Hnrnpdl Heterogeneous nuclear ribonucleoprotein D-like in Mus musculus [Q9Z130] (entries 1 to 224 of 449)

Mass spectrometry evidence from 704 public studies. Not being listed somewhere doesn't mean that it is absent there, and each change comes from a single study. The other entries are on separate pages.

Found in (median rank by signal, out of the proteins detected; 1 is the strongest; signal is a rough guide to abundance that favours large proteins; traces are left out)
forebrain excitatory neurons; #43 of 4700 (1 study)
inhibitory forebrain neurons; #110 of 3800 (1 study)
dentate gyrus granule cell layer; #110 of 3700 (1 study)
astrocytes; #170 of 6800 (2 studies, 130 to 210)
spinal cord stem cell cultures; #190 of 4900 (1 study)
pluripotent stem cells; #250 of 7000 (1 study)
small cell lung cancer cells; #280 of 5700 (1 study)
blood myeloid cells; #290 of 6000 (1 study)
hippocampal CA pyramidal cell layer; #240 of 3800 (1 study)
neuroblastoma tumor; #380 of 8200 (2 studies, 270 to 500)
spermatogonia; #340 of 5900 (2 studies, 320 to 360)
pancreatic cancer cells; #370 of 7100 (1 study)
round spermatids; #350 of 6100 (2 studies, 240 to 460)
spermatocytes; #380 of 7000 (1 study)
kidney glomerulus; #430 of 8800 (1 study)
hepatoma cells; #430 of 8600 (1 study)
renal proximal tubule cells; #210 of 2000 (1 study)
cortical GFP-negative cells; #300 of 3900 (2 studies, 130 to 460)
spinal cord neural stem cells; #380 of 5400 (1 study)
preCFU-E bone marrow progenitors; #350 of 4400 (1 study)
muscle stem cells; #410 of 5900 (2 studies, 340 to 490)
neocortex; #400 of 5100 (1 study)
activated B cells; #500 of 7800 (2 studies, 320 to 670)
preMegE bone marrow progenitors; #380 of 4200 (1 study)
γδT17 cells; #470 of 6100 (1 study)
liver sinusoidal endothelial cells; #490 of 6500 (1 study)
rod photoreceptors; #200 of 1100 (1 study)
cardiac outflow tract; #520 of 6200 (1 study)
pancreatic cancer organoids; #480 of 5100 (1 study)
neural stem cells; #400 of 3600 (4 studies, 350 to 720)
retinal progenitor cells; #470 of 4700 (1 study)
MH22a cells; #540 of 6300 (1 study)
cortical neurons (Mus musculus with West Nile virus); #480 of 4800 (1 study)
hematopoietic stem cells; #490 of 5100 (2 studies, 470 to 510)
pre-B cells; #380 of 3000 (2 studies, 260 to 500)
induced regulatory T cells; #430 of 3800 (1 study)
pancreatic epithelial cells; #530 of 5400 (1 study)
embryonic cerebral cortex; #570 of 6200 (2 studies, 150 to 1000)
Hoxb8 progenitor cells; #530 of 4800 (1 study)
pancreatic islets; #610 of 5900 (5 studies, 340 to 1200)
kidney medullary cells; #520 of 4200 (1 study)
leukemia stem cells; #630 of 6100 (2 studies, 340 to 920)
cortical neurons; #590 of 4900 (9 studies, middle half 480 to 680)
neural progenitor cells; #410 of 2400 (3 studies, 300 to 690)
cortical projection neurons; #320 of 1400 (1 study)
macrophages; #630 of 5500 (2 studies, 550 to 720)
femur; #680 of 6200 (1 study)
neural retina; #710 of 6200 (2 studies, 180 to 1200)
CD8+ T cells; #740 of 6500 (15 studies, middle half 480 to 950)
cone photoreceptors; #310 of 1100 (1 study)
marginal zone B cells; #670 of 4900 (1 study)
E0771 cells; #740 of 6000 (1 study)
splenic marginal zone B cells; #670 of 4900 (1 study)
thoracic aorta; #850 of 7900 (1 study)
bone marrow inflammatory monocytes; #790 of 6700 (1 study)
mIMCD-3 cells; #690 of 5100 (2 studies, 640 to 740)
activated T cells; #470 of 2300 (1 study)
CD4+ T cells; #770 of 6100 (9 studies, middle half 600 to 1300)
blood progenitor cells; #900 of 8300 (1 study)
hepatocytes; #810 of 6600 (3 studies, 760 to 2900)
thymus; #880 of 7800 (3 studies, 370 to 1400)
Neuro-2a cells; #730 of 5200 (4 studies, 320 to 3100)
frontal cortex; #750 of 5400 (2 studies, 260 to 1200)
testis; #760 of 5500 (8 studies, middle half 660 to 1000)
primary myoblasts; #730 of 5000 (2 studies, 500 to 960)
primary neurons; #990 of 9200 (1 study)
spleen; #840 of 6600 (11 studies, middle half 700 to 1200)
cerebellum; #630 of 3600 (11 studies, middle half 490 to 800)
forearm bone; #840 of 6400 (1 study)
lung tumor; #750 of 5000 (2 studies, 540 to 960)
NSC-34 cells; #840 of 6300 (1 study)
somites; #920 of 7500 (1 study)
olfactory bulb; #660 of 3600 (3 studies, 230 to 1800)
C2C12 cells; #850 of 6100 (2 studies, 550 to 1100)
pelvis; #850 of 6100 (1 study)
RAW264.7 cells; #770 of 4900 (5 studies, 200 to 1900)
embryonic stem cells; #770 of 4900 (26 studies, middle half 320 to 1000)
calvarial osteoblasts; #780 of 4800 (1 study)
BMA3.1A7 cells; #830 of 5500 (1 study)
T cells; #800 of 5100 (4 studies, 290 to 1000)
cytotoxic T cells; #920 of 6600 (5 studies, 790 to 1400)
embryo head; #980 of 7400 (1 study)
Th2 cells; #960 of 7200 (2 studies, 670 to 1300)
spleen B cells; #880 of 5900 (2 studies, 820 to 940)
Renca cells; #350 of 920 (1 study)
NIH-3T3 cells; #780 of 4600 (8 studies, middle half 690 to 1100)
IMG microglial cells; #1000 of 7700 (2 studies, 790 to 1200)
head; #890 of 5800 (1 study)
hippocampal neurons; #1000 of 7300 (2 studies, 550 to 1500)
cortical cultures; #610 of 2700 (2 studies, 200 to 1000)
microglia; #910 of 6000 (9 studies, middle half 420 to 980)
embryonic fibroblasts; #820 of 4800 (26 studies, middle half 520 to 1200)
retina; #660 of 3100 (13 studies, middle half 580 to 890)
lymph node T cells; #1000 of 7000 (1 study)
anterior presomitic mesoderm; #1000 of 7500 (1 study)
activated splenocytes; #850 of 5000 (1 study)
bone marrow pro/pre-B cells; #780 of 4200 (1 study)
natural killer cells; #820 of 4600 (1 study)
dorsal root ganglion; #1100 of 7900 (3 studies, 1000 to 2500)
LLC cells; #900 of 5500 (1 study)
MIN6 cells; #920 of 5600 (2 studies, 720 to 1100)
fetal liver HSPCs; #760 of 3800 (1 study)
diaphragm; #970 of 6100 (1 study)
C2C12 myotubes; #760 of 3800 (3 studies, 660 to 880)
B cells; #980 of 6000 (3 studies, 390 to 1200)
cortical cultures (Mus musculus with Human alphaherpesvirus 1); #800 of 4100 (1 study)
LSK hematopoietic stem and progenitor cells; #490 of 1500 (1 study)
tenocytes; #1000 of 6200 (1 study)
CGR8 cells; #1000 of 6000 (1 study)
Ba/F3 cells; #900 of 4900 (3 studies, 660 to 1300)
T-cell blasts; #830 of 4100 (1 study)
paw skin; #1100 of 6900 (2 studies)
fibroblasts; #1000 of 6400 (2 studies, 670 to 1400)
skin fibroblasts; #960 of 5400 (1 study)
AML12 cells; #840 of 4100 (3 studies, 680 to 1100)
immortalized bone marrow-derived macrophages; #880 of 4400 (5 studies, 500 to 2000)
tail tendon; #640 of 2300 (1 study)
MutuDC cells; #1100 of 6400 (1 study)
posterior presomitic mesoderm; #1200 of 7400 (1 study)
lung adenocarcinoma cells; #1000 of 5500 (1 study)
glomeruli; #1300 of 9700 (1 study)
cortical astrocytes; #850 of 3900 (2 studies, 330 to 1400)
bone marrow; #1100 of 6200 (3 studies, 580 to 1100)
muscle satellite cells; #710 of 2700 (1 study)
brainstem; #970 of 5000 (2 studies, 950 to 1000)
blastocyst; #920 of 4300 (4 studies, 560 to 1400)
spleen T cells; #810 of 3300 (1 study)
hematopoietic progenitor cells; #1200 of 6600 (1 study)
colon epithelium (Mus musculus with Citrobacter rodentium); #1100 of 6300 (1 study)
CLU177 cells; #920 of 4100 (1 study)
oocytes; #990 of 4700 (2 studies, 700 to 1300)
MEF cells; #1000 of 5100 (1 study)
Y1 cells; #850 of 3400 (1 study)
mammary tumor cells; #770 of 2800 (2 studies, 660 to 880)
forebrain; #1300 of 7600 (1 study)
cancer-associated fibroblasts; #1100 of 5500 (1 study)
cecal submucosal edema; #680 of 2100 (1 study)
Hoxb8-derived macrophages; #1100 of 5100 (2 studies, 940 to 1300)
striatum; #1100 of 4700 (9 studies, middle half 830 to 1400)
mixed forebrain culture; #900 of 3300 (1 study)
cerebral cortex; #1100 of 4800 (14 studies, middle half 790 to 1300)
mast cells; #1300 of 6600 (1 study)
bone marrow stromal cells; #450 of 800 (1 study)
cortex; #1000 of 4200 (3 studies, 530 to 3400)
motor cortex; #720 of 2100 (1 study)
RIL-175 cells; #710 of 1900 (1 study)
morula; #1100 of 4300 (2 studies, 340 to 1800)
brain; #1200 of 5000 (42 studies, middle half 880 to 1500)
intestine; #1400 of 7600 (3 studies, 440 to 1600)
NCU10K cells; #1000 of 3600 (1 study)
tibialis anterior muscle; #920 of 3000 (1 study)
Hoxb8-FL cells; #860 of 2600 (1 study)
quadriceps muscle; #1100 of 4000 (3 studies, 1000 to 2500)
peritoneal exudate cells; #1200 of 4700 (1 study)
sciatic nerve; #1400 of 6400 (5 studies, 1200 to 1900)
3T3-L1 adipocytes; #940 of 3000 (1 study)
iKras PDAC cells; #1200 of 5100 (1 study)
prefrontal cortex; #1300 of 5600 (4 studies, 960 to 1400)
B16 cells; #1300 of 5600 (1 study)
cochlea; #620 of 1300 (1 study)
bEnd.3 cells; #1300 of 5300 (2 studies)
blood basophils; #1100 of 3700 (1 study)
Hepa 1-6 cells; #1600 of 7800 (1 study)
skeletal muscle endothelial cells; #510 of 810 (1 study)
peritoneal macrophages; #1500 of 6800 (1 study)
pericytes; #1300 of 5000 (1 study)
intestinal epithelial cells; #1600 of 7300 (1 study)
heart endothelial cells; #520 of 820 (1 study)
lung endothelial cells; #550 of 900 (1 study)
gonadal white adipocytes; #1600 of 7600 (1 study)
J774A.1 cells; #1400 of 5900 (1 study)
hippocampus; #1200 of 4300 (42 studies, middle half 1000 to 1600)
hypothalamus; #1400 of 6000 (7 studies, 1000 to 2100)
CT26 cells; #860 of 2100 (1 study)
lens; #1000 of 3100 (2 studies, 1000 to 1100)
lung fibroblasts; #1600 of 7100 (1 study)
naive CD8+ T cells; #1300 of 4700 (2 studies, 1100 to 1500)
aorta; #1200 of 4000 (4 studies, 980 to 2300)
splenic red pulp macrophages; #1600 of 6400 (1 study)
ML-1 cells; #1700 of 7000 (1 study)
nucleus pulposus; #1300 of 4300 (1 study)
intestinal organoids; #1400 of 4600 (3 studies, 690 to 2200)
ovary; #1700 of 6900 (2 studies, 560 to 2800)
N9 microglia; #1600 of 6300 (1 study)
caudate putamen; #780 of 1500 (1 study)
podocytes; #1500 of 5500 (2 studies, 1500 to 1600)
epididymal white adipose tissue; #1400 of 4800 (5 studies, 1200 to 1900)
oocytes and preimplantation embryos; #1100 of 2600 (1 study)
calvaria; #1400 of 4600 (1 study)
naive CD4+ T cells; #1200 of 3100 (1 study)
bone marrow-derived macrophages; #1600 of 5600 (10 studies, middle half 1300 to 1700)
Pfa1 cells; #1300 of 4100 (1 study)
Th17 cells; #1400 of 4600 (2 studies, 1000 to 1800)
skeletal muscle; #1300 of 3600 (13 studies, middle half 1000 to 1800)
subcutaneous white adipose tissue; #1600 of 6100 (3 studies, 1100 to 2900)
blood plasma; #1000 of 2400 (1 study)
bone marrow neutrophils; #1400 of 4000 (3 studies, 1300 to 1500)
gonadal adipose tissue; #1700 of 6400 (1 study)
cultured hippocampal neurons; #1400 of 4400 (1 study)
cultured microglia; #1800 of 7000 (1 study)
KP-1 cells; #1300 of 3600 (1 study)
cortical thymic epithelial cells; #1200 of 2900 (1 study)
ileum; #1700 of 6100 (1 study)
intestinal crypts; #1300 of 3800 (2 studies, 1000 to 1600)
AML cells; #1600 of 5600 (1 study)
colon epithelial cells; #1500 of 4700 (5 studies, 830 to 2600)
large intestine; #1900 of 7300 (1 study)
lung; #1700 of 6000 (16 studies, middle half 1400 to 2100)
gastrocnemius muscle; #1300 of 3400 (5 studies, 490 to 2100)
granulosa cells; #1300 of 3200 (1 study)
jejunum; #1700 of 5400 (3 studies, 1600 to 2500)
thalamus; #1600 of 5200 (2 studies, 820 to 2400)
peritoneal mast cells; #1600 of 4700 (1 study)
soleus muscle; #1500 of 4500 (6 studies, 530 to 2400)
medial forebrain bundle; #880 of 1500 (1 study)
pulmonary artery smooth muscle cells; #1100 of 2200 (1 study)
Hoxb8-derived neutrophils; #1400 of 3900 (1 study)
BV-2 cells; #1800 of 6000 (5 studies, 760 to 2000)
small intestine; #1800 of 6000 (2 studies, 1700 to 1900)
liver endothelial cells; #1500 of 4100 (1 study)
RAW264.7 cells (Mus musculus with Streptococcus suis); #1200 of 2800 (1 study)
primary hepatocytes; #1600 of 4900 (2 studies, 1200 to 2100)
synovial fluid cells; #1300 of 3100 (1 study)
osteoclasts; #1400 of 3400 (1 study)